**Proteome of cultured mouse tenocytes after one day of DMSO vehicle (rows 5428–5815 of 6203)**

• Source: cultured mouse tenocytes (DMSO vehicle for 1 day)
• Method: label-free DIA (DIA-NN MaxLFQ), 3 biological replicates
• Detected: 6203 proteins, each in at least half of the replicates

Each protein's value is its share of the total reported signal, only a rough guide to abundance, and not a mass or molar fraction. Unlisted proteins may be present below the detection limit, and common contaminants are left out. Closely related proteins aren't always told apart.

gene name	accession	name	abundance (ppm)	found in
Megf8	P60882	Multiple epidermal growth factor-like domains protein 8	8.9	3/3
Slc25a51	Q5HZI9	Mitochondrial nicotinamide adenine dinucleotide transporter SLC25A51	8.9	3/3
Hcfc2	Q9D968	Host cell factor 2	8.9	3/3
Stx2	Q00262	Syntaxin-2	8.9	3/3
Ikbkg	O88522	NF-kappa-B essential modulator	8.9	3/3
Gmeb1	Q9JL60	Glucocorticoid modulatory element-binding protein 1	8.9	3/3
Ccdc91	Q9D8L5	Coiled-coil domain-containing protein 91	8.9	3/3
Pcolce2	Q8R4W6	Procollagen C-endopeptidase enhancer 2	8.8	2/3
Nelfcd	Q922L6	Negative elongation factor D	8.8	3/3
Polr2g	P62488	DNA-directed RNA polymerase II subunit RPB7	8.8	2/3
Olfml2b	Q3V1G4	Olfactomedin-like protein 2B	8.8	3/3
Nsun4	Q9CZ57	5-cytosine rRNA methyltransferase NSUN4	8.8	2/3
Ddt	O35215	D-dopachrome decarboxylase	8.8	2/3
Med13	Q5SWW4	Mediator of RNA polymerase II transcription subunit 13	8.8	3/3
Triqk	B2B9E1	Triple QxxK/R motif-containing protein	8.8	2/3
Sec61a2	Q9JLR1	Protein transport protein Sec61 subunit alpha isoform 2	8.8	2/3
Tmem176b	Q9R1Q6	Transmembrane protein 176B	8.8	3/3
Hykk	Q5U5V2	Hydroxylysine kinase	8.8	3/3
Rrn3	B2RS91	RNA polymerase I-specific transcription initiation factor RRN3	8.8	2/3
Cilp2	D3Z7H8	Cartilage intermediate layer protein 2	8.8	3/3
Stk17b	Q8BG48	Serine/threonine-protein kinase 17B	8.8	3/3
Aplf	Q9D842	Aprataxin and PNK-like factor	8.7	2/3
Fam120b	Q6RI63	Constitutive coactivator of peroxisome proliferator-activated receptor gamma	8.7	3/3
Ptcd1	Q8C2E4	Pentatricopeptide repeat-containing protein 1, mitochondrial	8.7	3/3
Guf1	Q8C3X4	Translation factor Guf1, mitochondrial	8.7	3/3
Mrpl33	Q9CQP0	Large ribosomal subunit protein bL33m	8.7	3/3
Sgce	O70258	Epsilon-sarcoglycan	8.7	2/3
Pfdn6	Q03958	Prefoldin subunit 6	8.7	3/3
Ferry3	Q91YN0	FERRY endosomal RAB5 effector complex subunit 3	8.7	3/3
Syt7	Q9R0N7	Synaptotagmin-7	8.7	2/3
Ubqln1	Q8R317	Ubiquilin-1	8.7	3/3
Ica1	P97411	Islet cell autoantigen 1	8.7	3/3
Atpaf2	Q91YY4	ATP synthase mitochondrial F1 complex assembly factor 2	8.7	3/3
Cdk5rap2	Q8K389	CDK5 regulatory subunit-associated protein 2	8.7	3/3
Inhca	Q9DBD0	Inhibitor of carbonic anhydrase	8.6	3/3
Bmper	Q8CJ69	BMP-binding endothelial regulator protein	8.6	2/3
Parp2	O88554	Poly [ADP-ribose] polymerase 2	8.6	3/3
Lix1l	Q8BQ89	LIX1-like protein	8.6	2/3
Zfand1	Q8BFR6	AN1-type zinc finger protein 1	8.6	3/3
Cars2	Q8BYM8	Probable cysteine--tRNA ligase, mitochondrial	8.6	2/3
Usp46	P62069	Ubiquitin carboxyl-terminal hydrolase 46	8.6	3/3
Amotl2	Q8K371	Angiomotin-like protein 2	8.6	3/3
Helz2	E9QAM5	3'-5' exoribonuclease HELZ2	8.6	3/3
Akr1c13	Q8VC28	Aldo-keto reductase family 1 member C13	8.6	2/3
Lrrc42	Q8R2U7	Leucine-rich repeat-containing protein 42	8.6	3/3
Kansl3	A2RSY1	KAT8 regulatory NSL complex subunit 3	8.6	3/3
S1pr2	P52592	Sphingosine 1-phosphate receptor 2	8.5	3/3
Fbxw10	Q5SUS0	F-box/WD repeat-containing protein 10	8.5	2/3
Coil	Q5SU73	Coilin	8.5	3/3
Armc9	Q9D2I5	LisH domain-containing protein ARMC9	8.5	3/3
Bnip2	O54940	BCL2/adenovirus E1B 19 kDa protein-interacting protein 2	8.5	3/3
Wtip	Q7TQJ8	Wilms tumor protein 1-interacting protein	8.5	2/3
Rufy3	Q9D394	Protein RUFY3	8.5	3/3
Vma12	Q5SYH2	Vacuolar ATPase assembly protein VMA12	8.5	3/3
Tmem47	Q9JJG6	Transmembrane protein 47	8.5	2/3
Nup35	Q8R4R6	Nucleoporin NUP35	8.5	3/3
Dact3	Q0PHV7	Dapper homolog 3	8.5	3/3
Pts	Q9R1Z7	6-pyruvoyl tetrahydrobiopterin synthase	8.4	3/3
Tst	P52196	Thiosulfate sulfurtransferase	8.4	3/3
Setd6	Q9CWY3	N-lysine methyltransferase SETD6	8.4	3/3
Ap5z1	Q3U829	AP-5 complex subunit zeta-1	8.4	3/3
Ube2g1	P62254	Ubiquitin-conjugating enzyme E2 G1	8.4	3/3
Chchd6	Q91VN4	MICOS complex subunit Mic25	8.4	3/3
Mars2	Q499X9	Methionine--tRNA ligase, mitochondrial	8.4	3/3
Ndufa7	Q9Z1P6	NADH dehydrogenase [ubiquinone] 1 alpha subcomplex subunit 7	8.4	3/3
Grk5	Q8VEB1	G protein-coupled receptor kinase 5	8.4	2/3
Tent4b	Q68ED3	Terminal nucleotidyltransferase 4B	8.4	3/3
Zhx2	Q8C0C0	Zinc fingers and homeoboxes protein 2	8.4	3/3
Mrps18b	Q99N84	Small ribosomal subunit protein mS40	8.4	3/3
Large1	Q9Z1M7	Xylosyl- and glucuronyltransferase LARGE1	8.3	2/3
Mtmr12	Q80TA6	Myotubularin-related protein 12	8.3	3/3
Tdp1	Q8BJ37	Tyrosyl-DNA phosphodiesterase 1	8.3	3/3
Znrd2	P56873	Protein ZNRD2	8.3	3/3
Trmt11	Q9CWH5	tRNA (guanine(10)-N(2))-methyltransferase TRMT11	8.3	2/3
Cyb5r4	Q3TDX8	Cytochrome b5 reductase 4	8.3	3/3
Nr2c2	P49117	Nuclear receptor subfamily 2 group C member 2	8.3	2/3
Irf2bpl	Q8K3X4	Probable E3 ubiquitin-protein ligase IRF2BPL	8.3	3/3
LRWD1	Q8BUI3	Leucine-rich repeat and WD repeat-containing protein 1	8.3	3/3
Fbxl4	Q8BH70	F-box/LRR-repeat protein 4	8.3	3/3
Des	P31001	Desmin	8.3	2/3
Lrrn4cl	Q3TYX2	LRRN4 C-terminal-like protein	8.3	3/3
Mto1	Q923Z3	5-taurinomethyluridine-[tRNA] synthase subunit MTO1, mitochondrial	8.3	3/3
Rbm45	Q8BHN5	RNA-binding protein 45	8.3	3/3
Ift22	Q9DAI2	Intraflagellar transport protein 22 homolog	8.3	2/3
Gnptab	Q69ZN6	N-acetylglucosamine-1-phosphotransferase subunits alpha/beta	8.3	3/3
Mthfs	Q9D110	5-formyltetrahydrofolate cyclo-ligase	8.3	3/3
Mettl14	Q3UIK4	N(6)-adenosine-methyltransferase non-catalytic subunit METTL14	8.3	3/3
F2r	P30558	Proteinase-activated receptor 1	8.3	2/3
Klhdc2	Q4G5Y1	Kelch domain-containing protein 2	8.3	3/3
Castor1	Q9CWQ8	Cytosolic arginine sensor for mTORC1 subunit 1	8.2	2/3
Slc17a5	Q8BN82	Sialin	8.2	3/3
Ell	O08856	RNA polymerase II elongation factor ELL	8.2	3/3
Nr2f6	P43136	Nuclear receptor subfamily 2 group F member 6	8.2	3/3
Telo2	Q9DC40	Telomere length regulation protein TEL2 homolog	8.2	2/3
Tcf20	Q9EPQ8	Transcription factor 20	8.2	3/3
Ttc9c	Q810A3	Tetratricopeptide repeat protein 9C	8.2	3/3
Amy1	P00687	Alpha-amylase 1	8.2	3/3
Mphosph6	Q9D1Q1	M-phase phosphoprotein 6	8.2	2/3
Znf346	Q9R0B7	Zinc finger protein 346	8.2	3/3
Habp4	Q9JKS5	Intracellular hyaluronan-binding protein 4	8.2	2/3
Mrps12	O35680	Small ribosomal subunit protein uS12m	8.2	2/3
Tti2	Q8BGV4	TELO2-interacting protein 2	8.2	3/3
Blzf1	Q8R2X8	Golgin-45	8.1	3/3
Csgalnact1	Q8BJQ9	Chondroitin sulfate N-acetylgalactosaminyltransferase 1	8.1	3/3
Def8	Q99J78	Differentially expressed in FDCP 8	8.1	3/3
Rad18	Q9QXK2	E3 ubiquitin-protein ligase RAD18	8.1	3/3
Adam12	Q61824	Disintegrin and metalloproteinase domain-containing protein 12	8.1	3/3
Samd1	D3YXK1	Sterile alpha motif domain-containing protein 1	8.1	3/3
Cdca8	Q8BHX3	Borealin	8.1	3/3
Rsrc1	Q9DBU6	Serine/Arginine-related protein 53	8.1	3/3
Pign	Q9R1S3	GPI ethanolamine phosphate transferase 1	8.1	2/3
Ddhd1	Q80YA3	Phospholipase DDHD1	8.1	2/3
Chpt1	Q8C025	Cholinephosphotransferase 1	8.1	3/3
Smg5	Q6ZPY2	Nonsense-mediated mRNA decay factor SMG5	8.1	3/3
Aebp2	Q9Z248	Zinc finger protein AEBP2	8.1	3/3
Amotl1	Q9D4H4	Angiomotin-like protein 1	8.1	3/3
Wipf2	Q6PEV3	WAS/WASL-interacting protein family member 2	8.1	2/3
Alg11	Q3TZM9	GDP-Man:Man(3)GlcNAc(2)-PP-Dol alpha-1,2-mannosyltransferase	8.1	3/3
Cox5a	P12787	Cytochrome c oxidase subunit 5A, mitochondrial	8.1	2/3
Tead3	P70210	Transcriptional enhancer factor TEF-5	8	2/3
Pde7a	P70453	High affinity 3',5'-cyclic-AMP phosphodiesterase 7A	8	3/3
Casc3	Q8K3W3	Protein CASC3	8	3/3
Knstrn	Q9D9Z1	Small kinetochore-associated protein	8	3/3
Mul1	Q8VCM5	Mitochondrial ubiquitin ligase activator of NFKB 1	8	2/3
Gtf2h4	O70422	General transcription factor IIH subunit 4	8	2/3
Abitram	Q80ZQ9	Protein Abitram	8	3/3
Srek1	Q8BZX4	Splicing regulatory glutamine/lysine-rich protein 1	8	3/3
Ttc5	Q99LG4	Tetratricopeptide repeat protein 5	8	3/3
Rab11fip2	G3XA57	Rab11 family-interacting protein 2	8	3/3
Retsat	Q64FW2	All-trans-retinol 13,14-reductase	8	3/3
Znf462	B1AWL2	Zinc finger protein 462	8	3/3
Tada1	Q99LM9	Transcriptional adapter 1	7.9	3/3
Fhdc1	Q3ULZ2	FH2 domain-containing protein 1	7.9	3/3
Fam177a1	Q8BR63	Protein FAM177A1	7.9	3/3
Ark2n	Q8BH50	Protein ARK2N	7.9	3/3
Tpst1	O70281	Protein-tyrosine sulfotransferase 1	7.9	2/3
Rmnd5a	Q80YQ8	E3 ubiquitin-protein ligase RMND5A	7.9	2/3
Arsk	Q9D2L1	Arylsulfatase K	7.9	2/3
Itfg2	Q91WI7	KICSTOR complex protein ITFG2	7.9	3/3
Tmem126b	Q9D1R1	Complex I assembly factor TMEM126B, mitochondrial	7.9	2/3
Polk	Q9QUG2	DNA polymerase kappa	7.9	3/3
Mapk7	Q9WVS8	Mitogen-activated protein kinase 7	7.9	3/3
Nfatc2ip	O09130	NFATC2-interacting protein	7.8	3/3
Nfatc3	P97305	Nuclear factor of activated T-cells, cytoplasmic 3	7.8	2/3
Krt19	P19001	Keratin, type I cytoskeletal 19	7.8	3/3
Bsdc1	Q80Y55	BSD domain-containing protein 1	7.8	2/3
Ern1	Q9EQY0	Serine/threonine-protein kinase/endoribonuclease IRE1	7.8	3/3
Gle1	Q8R322	mRNA export factor GLE1	7.8	2/3
Rxylt1	Q8VDX6	Ribitol-5-phosphate xylosyltransferase 1	7.8	3/3
Pdgfc	Q8CI19	Platelet-derived growth factor C	7.8	2/3
Irak1	Q62406	Interleukin-1 receptor-associated kinase 1	7.8	3/3
Sphk2	Q9JIA7	Sphingosine kinase 2	7.8	3/3
Adcy6	Q01341	Adenylate cyclase type 6	7.7	2/3
Cxcl12	P40224	Stromal cell-derived factor 1	7.7	3/3
Tbc1d12	Q6A039	TBC1 domain family member 12	7.7	3/3
Iah1	Q9DB29	Isoamyl acetate-hydrolyzing esterase 1 homolog	7.7	3/3
Dph1	Q5NCQ5	2-(3-amino-3-carboxypropyl)histidine synthase subunit 1	7.7	3/3
Rusf1	Q91W34	RUS family member 1	7.7	2/3
Tmem132a	Q922P8	Transmembrane protein 132A	7.7	3/3
Mical3	Q8CJ19	[F-actin]-monooxygenase MICAL3	7.7	3/3
Sbf2	E9PXF8	Myotubularin-related protein 13	7.7	3/3
Lmtk2	Q3TYD6	Serine/threonine-protein kinase LMTK2	7.7	2/3
Ncoa2	Q61026	Nuclear receptor coactivator 2	7.6	3/3
Lpin1	Q91ZP3	Phosphatidate phosphatase LPIN1	7.6	3/3
Naaa	Q9D7V9	N-acylethanolamine-hydrolyzing acid amidase	7.6	2/3
Txlng	Q8BHN1	Gamma-taxilin	7.6	3/3
Mpzl1	Q3TEW6	Myelin protein zero-like protein 1	7.6	2/3
Dyrk1a	Q61214	Dual specificity tyrosine-phosphorylation-regulated kinase 1A	7.6	3/3
Mlst8	Q9DCJ1	Target of rapamycin complex subunit LST8	7.6	3/3
Spen	Q62504	Msx2-interacting protein	7.6	3/3
Oscp1	Q8BHW2	Protein OSCP1	7.6	3/3
Ttl	P38585	Tubulin--tyrosine ligase	7.6	3/3
Fibp	Q9JI19	Acidic fibroblast growth factor intracellular-binding protein	7.6	2/3
Cacnb3	P54285	Voltage-dependent L-type calcium channel subunit beta-3	7.6	3/3
Ggta1	P23336	N-acetyllactosaminide alpha-1,3-galactosyltransferase	7.6	2/3
Ypel5	P62700	Protein yippee-like 5	7.5	3/3
Rbmx2	Q8R0F5	RNA-binding motif protein, X-linked 2	7.5	2/3
Aven	Q9D9K3	Cell death regulator Aven	7.5	3/3
Snrk	Q8VDU5	SNF-related serine/threonine-protein kinase	7.5	3/3
Pex26	Q8BGI5	Peroxisome assembly protein 26	7.5	2/3
Zfx	P17012	Zinc finger X-chromosomal protein	7.5	2/3
Tle1	Q62440	Transducin-like enhancer protein 1	7.5	3/3
Dcbld2	Q91ZV3	Discoidin, CUB and LCCL domain-containing protein 2	7.5	2/3
Ankib1	Q6ZPS6	Ankyrin repeat and IBR domain-containing protein 1	7.5	2/3
Fig4	Q91WF7	Polyphosphoinositide phosphatase	7.5	3/3
Bst2	Q8R2Q8	Bone marrow stromal antigen 2	7.5	3/3
Creg1	O88668	Protein CREG1	7.5	2/3
Hax1	O35387	HCLS1-associated protein X-1	7.5	2/3
Hps3	Q91VB4	BLOC-2 complex member HPS3	7.5	3/3
Tusc3	Q8BTV1	Dolichyl-diphosphooligosaccharide--protein glycosyltransferase subunit TUSC3	7.5	2/3
Ptpn13	Q64512	Tyrosine-protein phosphatase non-receptor type 13	7.5	3/3
Urgcp	Q5NCI0	Up-regulator of cell proliferation	7.4	2/3
Rgs10	Q9CQE5	Regulator of G-protein signaling 10	7.4	3/3
Alas1	Q8VC19	5-aminolevulinate synthase, non-specific, mitochondrial	7.4	3/3
Stk38l	Q7TSE6	Serine/threonine-protein kinase 38-like	7.4	3/3
Lancl3	Q8CD19	LanC-like protein 3	7.4	3/3
Zfyve19	Q9DAZ9	Abscission/NoCut checkpoint regulator	7.4	2/3
Commd3	Q63829	COMM domain-containing protein 3	7.4	2/3
Tspyl1	O88852	Testis-specific Y-encoded-like protein 1	7.4	2/3
Ubqln2	Q9QZM0	Ubiquilin-2	7.4	3/3
Atf2	P16951	Cyclic AMP-dependent transcription factor ATF-2	7.4	3/3
Cox7a2	P48771	Cytochrome c oxidase subunit 7A2, mitochondrial	7.4	3/3
Xpr1	Q9Z0U0	Solute carrier family 53 member 1	7.4	2/3
Nom1	Q3UFM5	Nucleolar MIF4G domain-containing protein 1	7.4	3/3
Fn3krp	Q8K274	Ketosamine-3-kinase	7.4	3/3
Wnt5a	P22725	Protein Wnt-5a	7.4	3/3
Gan	Q8CA72	Gigaxonin	7.4	2/3
Rhoj	Q9ER71	Rho-related GTP-binding protein RhoJ	7.4	2/3
Rnf149	Q3U2C5	E3 ubiquitin-protein ligase RNF149	7.4	3/3
Tab2	Q99K90	TGF-beta-activated kinase 1 and MAP3K7-binding protein 2	7.4	3/3
Chek2	Q9Z265	Serine/threonine-protein kinase Chk2	7.3	3/3
Smurf2	A2A5Z6	E3 ubiquitin-protein ligase SMURF2	7.3	3/3
Ciao3	Q7TMW6	Cytosolic iron-sulfur assembly component 3	7.3	2/3
Jpt1	P97825	Jupiter microtubule associated homolog 1	7.3	2/3
Nfil3	O08750	Nuclear factor interleukin-3-regulated protein	7.3	3/3
Unk	Q8BL48	RING finger protein unkempt homolog	7.3	3/3
Sin3b	Q62141	Paired amphipathic helix protein Sin3b	7.3	2/3
Dus3l	Q91XI1	tRNA-dihydrouridine(47) synthase [NAD(P)(+)]-like	7.3	3/3
Lztr1	Q9CQ33	Leucine-zipper-like transcriptional regulator 1	7.3	3/3
Zbtb7a	O88939	Zinc finger and BTB domain-containing protein 7A	7.3	3/3
Q8K039	Q8K039	Uncharacterized protein KIAA1143 homolog	7.2	2/3
Ttc39c	Q8VE09	Tetratricopeptide repeat protein 39C	7.2	2/3
Kptn	Q8VCX6	KICSTOR complex protein kaptin	7.2	2/3
Fbxl8	Q8CIG9	F-box/LRR-repeat protein 8	7.2	3/3
Tcf12	Q61286	Transcription factor 12	7.2	3/3
Dnph1	Q80VJ3	5-hydroxymethyl-dUMP N-hydrolase	7.2	2/3
Tnfrsf1a	P25118	Tumor necrosis factor receptor superfamily member 1A	7.2	3/3
Mrpl54	Q9CPW3	Large ribosomal subunit protein mL54	7.2	2/3
Znf800	Q0VEE6	Zinc finger protein 800	7.2	3/3
Cdk16	Q04735	Cyclin-dependent kinase 16	7.2	3/3
Comtd1	Q8BIG7	Catechol O-methyltransferase domain-containing protein 1	7.2	3/3
Ska1	Q9CPV1	SKA complex subunit 1	7.2	2/3
Manea	Q6NXH2	Glycoprotein endo-alpha-1,2-mannosidase	7.1	2/3
Terf2ip	Q91VL8	Telomeric repeat-binding factor 2-interacting protein 1	7.1	3/3
Fam107b	Q3TGF2	Protein FAM107B	7.1	3/3
Fam118a	Q91YN1	Protein FAM118A	7.1	2/3
Stk11	Q9WTK7	Serine/threonine-protein kinase STK11	7.1	3/3
Rc3h1	Q4VGL6	Roquin-1	7.1	3/3
Tfcp2	Q9ERA0	Alpha-globin transcription factor CP2	7.1	3/3
Rel	P15307	Proto-oncogene c-Rel	7.1	2/3
Gbp2	Q9Z0E6	Guanylate-binding protein 2	7.1	3/3
Eeig2	Q8BQS4	EEIG family member 2	7.1	2/3
Mif4gd	Q3UBZ5	MIF4G domain-containing protein	7.1	3/3
Gigyf1	Q99MR1	GRB10-interacting GYF protein 1	7.1	2/3
Ephb1	Q8CBF3	Ephrin type-B receptor 1	7.1	3/3
Ercc1	P07903	DNA excision repair protein ERCC-1	7	2/3
Prg4	Q9JM99	Proteoglycan 4	7	2/3
Mbtps2	Q8CHX6	Membrane-bound transcription factor site-2 protease	7	2/3
Dnmbp	Q6TXD4	Dynamin-binding protein	7	3/3
Col18a1	P39061	Collagen alpha-1(XVIII) chain	7	3/3
Il16	O54824	Pro-interleukin-16	7	2/3
St3gal4	Q91Y74	CMP-N-acetylneuraminate-beta-galactosamide-alpha-2,3-sialyltransferase 4	7	3/3
Mbd1	Q9Z2E2	Methyl-CpG-binding domain protein 1	7	3/3
Acad10	Q8K370	Acyl-CoA dehydrogenase family member 10	6.9	2/3
Nipa1	Q8BHK1	Magnesium transporter NIPA1	6.9	3/3
Ehd3	Q9QXY6	EH domain-containing protein 3	6.9	3/3
Tmem205	Q91XE8	Transmembrane protein 205	6.9	3/3
Tnrc18	Q80WC3	Trinucleotide repeat-containing gene 18 protein	6.9	3/3
Cyp4f3	Q99N16	Cytochrome P450 4F3	6.9	3/3
Znf687	Q9D2D7	Zinc finger protein 687	6.9	3/3
Myo19	Q5SV80	Unconventional myosin-XIX	6.9	3/3
Selenof	Q9ERR7	Selenoprotein F	6.9	3/3
Cfap298	Q8BL95	Cilia- and flagella-associated protein 298	6.9	2/3
Homer1	Q9Z2Y3	Homer protein homolog 1	6.9	3/3
Sdc3	Q64519	Syndecan-3	6.9	2/3
Snx13	Q6PHS6	Sorting nexin-13	6.9	3/3
Rnf135	Q9CWS1	E3 ubiquitin-protein ligase RNF135	6.8	3/3
Pithd1	Q8BWR2	PITH domain-containing protein 1	6.8	3/3
Crybg3	Q80W49	Beta/gamma crystallin domain-containing protein 3	6.8	3/3
Acyp2	P56375	Acylphosphatase-2	6.8	3/3
Pbx1	P41778	Pre-B-cell leukemia transcription factor 1	6.8	3/3
Plekhm2	Q80TQ5	Pleckstrin homology domain-containing family M member 2	6.8	3/3
Bcl9l	Q67FY2	B-cell CLL/lymphoma 9-like protein	6.8	3/3
Q9D9H8	Q9D9H8	Mitochondrial protein C2orf69 homolog	6.8	3/3
Bbs7	Q8K2G4	BBSome complex member BBS7	6.8	3/3
Foxc2	Q61850	Forkhead box protein C2	6.8	3/3
Rassf8	Q8CJ96	Ras association domain-containing protein 8	6.8	2/3
Arnt	P53762	Aryl hydrocarbon receptor nuclear translocator	6.8	3/3
Yju2	Q9D6J3	Splicing factor YJU2	6.8	3/3
Asb3	Q9WV72	Ankyrin repeat and SOCS box protein 3	6.7	3/3
Nmnat3	Q99JR6	Nicotinamide/nicotinic acid mononucleotide adenylyltransferase 3	6.7	2/3
Actr6	Q9D864	Actin-related protein 6	6.7	3/3
Kdm4c	Q8VCD7	Lysine-specific demethylase 4C	6.7	2/3
Ncoa7	Q6DFV7	Nuclear receptor coactivator 7	6.7	2/3
Cdyl	Q9WTK2	Chromodomain Y-like protein	6.7	3/3
Dtna	Q9D2N4	Dystrobrevin alpha	6.6	3/3
Dctd	Q8K2D6	Deoxycytidylate deaminase	6.6	3/3
Zbtb33	Q8BN78	Transcriptional regulator Kaiso	6.6	3/3
Rsbn1	Q80T69	Lysine-specific demethylase 9	6.6	3/3
Has2	P70312	Hyaluronan synthase 2	6.6	3/3
Dnajb9	Q9QYI6	DnaJ homolog subfamily B member 9	6.6	3/3
Tmem192	Q9CXT7	Transmembrane protein 192	6.6	3/3
Phykpl	Q8R1K4	5-phosphohydroxy-L-lysine phospho-lyase	6.6	3/3
Znf521	Q6KAS7	Zinc finger protein 521	6.6	3/3
Sec22a	Q8BH47	Vesicle-trafficking protein SEC22a	6.6	3/3
Prpf18	Q8BM39	Pre-mRNA-splicing factor 18	6.6	2/3
Dhx40	Q6PE54	Probable ATP-dependent RNA helicase DHX40	6.6	3/3
Tulp4	Q9JIL5	Tubby-related protein 4	6.6	3/3
Prkab2	Q6PAM0	5'-AMP-activated protein kinase subunit beta-2	6.6	3/3
Tasor2	Q5DTT3	Protein TASOR 2	6.6	3/3
Ero1b	Q8R2E9	ERO1-like protein beta	6.5	3/3
Tamm41	Q3TUH1	Phosphatidate cytidylyltransferase, mitochondrial	6.5	2/3
Mmaa	Q8C7H1	Methylmalonic aciduria type A homolog, mitochondrial	6.5	2/3
Snip1	Q8BIZ6	Smad nuclear-interacting protein 1	6.5	3/3
Fam171a2	A2A699	Protein FAM171A2	6.5	2/3
Gpr137b	Q8BNQ3	Integral membrane protein GPR137B	6.5	2/3
Rsl24d1	Q99L28	Probable ribosome biogenesis protein RLP24	6.5	3/3
Sipa1l2	Q80TE4	Signal-induced proliferation-associated 1-like protein 2	6.5	3/3
Enpp4	Q8BTJ4	Bis(5'-adenosyl)-triphosphatase enpp4	6.5	3/3
Sumf2	Q8BPG6	Inactive C-alpha-formylglycine-generating enzyme 2	6.4	3/3
Mrpl23	O35972	Large ribosomal subunit protein uL23m	6.4	3/3
Pias2	Q8C5D8	E3 SUMO-protein ligase PIAS2	6.4	3/3
Magee1	Q6PCZ4	Melanoma-associated antigen E1	6.4	2/3
Mllt3	A2AM29	Protein AF-9	6.4	3/3
Tvp23b	Q9D8T4	Golgi apparatus membrane protein TVP23 homolog B	6.4	2/3
Acbd6	Q9D061	Acyl-CoA-binding domain-containing protein 6	6.4	2/3
Aen	Q9CZI9	Apoptosis-enhancing nuclease	6.4	2/3
Kif20b	Q80WE4	Kinesin-like protein KIF20B	6.4	3/3
Slc49a4	Q8BFQ6	Solute carrier family 49 member 4	6.4	2/3
Cdk19	Q8BWD8	Cyclin-dependent kinase 19	6.4	2/3
Dtx3	Q80V91	Probable E3 ubiquitin-protein ligase DTX3	6.3	3/3
Prr12	E9PYL2	Proline-rich protein 12	6.3	3/3
Znf48	Q3US17	Zinc finger protein 48	6.3	2/3
Pstpip2	Q99M15	Proline-serine-threonine phosphatase-interacting protein 2	6.3	2/3
Senp5	Q6NXL6	Sentrin-specific protease 5	6.3	2/3
Bid	P70444	BH3-interacting domain death agonist	6.3	2/3
Mlycd	Q99J39	Malonyl-CoA decarboxylase, mitochondrial	6.3	3/3
E2f4	Q8R0K9	Transcription factor E2F4	6.3	2/3
Tnfrsf23	Q9ER63	Tumor necrosis factor receptor superfamily member 23	6.3	3/3
Scara3	Q8C850	Scavenger receptor class A member 3	6.3	2/3
Gab1	Q9QYY0	GRB2-associated-binding protein 1	6.3	3/3
Exd2	Q8VEG4	Exonuclease 3'-5' domain-containing protein 2	6.3	3/3
Nfkbib	Q60778	NF-kappa-B inhibitor beta	6.3	2/3
Dop1b	Q3UHQ6	Protein DOP1B	6.3	3/3
Naprt	Q8CC86	Nicotinate phosphoribosyltransferase	6.3	2/3
Cdk18	Q04899	Cyclin-dependent kinase 18	6.2	2/3
Tmem129	Q8K304	E3 ubiquitin-protein ligase TM129	6.2	3/3
Kalrn	A2CG49	Kalirin	6.2	2/3
Sowahc	Q8C0J6	Ankyrin repeat domain-containing protein SOWAHC	6.2	3/3
Dhrsx	Q8VBZ0	Polyprenol dehydrogenase	6.2	2/3
Pdcd6	P12815	Programmed cell death protein 6	6.2	3/3
Tsen54	Q8C2A2	tRNA-splicing endonuclease subunit Sen54	6.2	2/3
Brms1l	Q3U1T3	Breast cancer metastasis-suppressor 1-like protein	6.2	3/3
Tbc1d31	Q6NXY1	TBC1 domain family member 31	6.2	3/3
Zhx1	P70121	Zinc fingers and homeoboxes protein 1	6.2	3/3
Scap	Q6GQT6	Sterol regulatory element-binding protein cleavage-activating protein	6.1	3/3
Fars2	Q99M01	Phenylalanine--tRNA ligase, mitochondrial	6.1	3/3
Pold2	O35654	DNA polymerase delta subunit 2	6.1	2/3
Atp8b2	P98199	Phospholipid-transporting ATPase ID	6.1	3/3
Hmces	Q8R1M0	Abasic site processing protein HMCES	6.1	3/3
Tor3a	Q9ER38	Torsin-3A	6.1	2/3
Syvn1	Q9DBY1	E3 ubiquitin-protein ligase synoviolin	6.1	3/3
Qrsl1	Q9CZN8	Glutamyl-tRNA(Gln) amidotransferase subunit A, mitochondrial	6.1	3/3
Rab29	Q91YQ1	Ras-related protein Rab-7L1	6.1	2/3
Ltbp4	Q8K4G1	Latent-transforming growth factor beta-binding protein 4	6.1	2/3
Tango2	P54797	Transport and Golgi organization 2 homolog	6.1	2/3
Inpp5k	Q8C5L6	Inositol polyphosphate 5-phosphatase K	6.1	3/3
Zfyve27	Q3TXX3	Protrudin	6.1	3/3
Caskin2	Q8VHK1	Caskin-2	6.1	3/3
Znf318	Q99PP2	Zinc finger protein 318	6.1	2/3
Fkrp	Q8CG64	Ribitol 5-phosphate transferase FKRP	6	2/3
Endog	O08600	Endonuclease G, mitochondrial	6	3/3
Pms2	P54279	Mismatch repair endonuclease PMS2	6	3/3
Edrf1	Q6GQV7	Erythroid differentiation-related factor 1	6	3/3
Slc2a13	Q3UHK1	Proton myo-inositol cotransporter	6	3/3
Tsen2	Q6P7W5	tRNA-splicing endonuclease subunit Sen2	6	3/3
Pld1	Q9Z280	Phospholipase D1	6	2/3
Layn	Q8C351	Layilin	6	3/3
Agfg2	Q80WC7	Arf-GAP domain and FG repeat-containing protein 2	5.9	3/3
Ppp2r5b	Q6PD28	Serine/threonine-protein phosphatase 2A 56 kDa regulatory subunit beta isoform	5.9	3/3
Abhd17a	Q99JW1	Alpha/beta hydrolase domain-containing protein 17A	5.9	2/3
Als2	Q920R0	Alsin	5.9	2/3
Wdr59	Q8C0M0	GATOR2 complex protein WDR59	5.9	3/3
Bbx	Q8VBW5	HMG box transcription factor BBX	5.9	2/3
Dgke	Q9R1C6	Diacylglycerol kinase epsilon	5.9	3/3
Znf143	O70230	Zinc finger protein 143	5.9	2/3
Rfx5	Q9JL61	DNA-binding protein Rfx5	5.9	3/3
Fahd2a	Q3TC72	Oxaloacetate tautomerase Fahd2a, mitochondrial	5.9	2/3
DSCC1	Q14AI0	Sister chromatid cohesion protein DCC1	5.9	2/3
Hsd3b7	Q9EQC1	3 beta-hydroxysteroid dehydrogenase type 7	5.9	3/3
Cd14	P10810	Monocyte differentiation antigen CD14	5.9	2/3
Nudt16l1	Q8VHN8	Tudor-interacting repair regulator protein	5.9	2/3
Svep1	A2AVA0	Sushi, von Willebrand factor type A, EGF and pentraxin domain-containing protein 1	5.8	2/3
Tcp11l1	Q8BTG3	T-complex protein 11-like protein 1	5.8	2/3
Zer1	Q80ZJ6	Protein zer-1 homolog	5.8	3/3
Dcaf6	Q9DC22	DDB1- and CUL4-associated factor 6	5.8	3/3
Klhl42	Q8BFQ9	Kelch-like protein 42	5.8	3/3
Mtx2	O88441	Metaxin-2	5.8	3/3